== rpsT 30S ribosomal protein S20 in Citrobacter rodentium ==

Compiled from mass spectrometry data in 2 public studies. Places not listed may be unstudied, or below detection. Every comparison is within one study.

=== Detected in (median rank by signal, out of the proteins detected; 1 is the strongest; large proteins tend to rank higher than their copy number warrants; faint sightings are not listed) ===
• colon epithelium (Mus musculus with Citrobacter rodentium)	no. 3200 of 6300 (1 study)

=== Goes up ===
• wild-type C. rodentium-attached cells (6 dpi) vs uninfected [EpCAM+ colonic epithelial cells sorted from distal colon of C57BL/6 mice]: 11× (n=3)
• CRM12 C. rodentium-attached cells (6 dpi) vs uninfected [EpCAM+ colonic epithelial cells sorted from distal colon of C57BL/6 mice]: 3.3× (n=3)
• C. rodentium-attached vs non-attached cells, wild-type infection at 6 dpi [EpCAM+ colonic epithelial cells sorted from distal colon of C57BL/6 mice]: 12× (n=3)
• C. rodentium-attached vs non-attached cells, CRM12 infection at 6 dpi [EpCAM+ colonic epithelial cells sorted from distal colon of C57BL/6 mice]: 2.8× (n=3)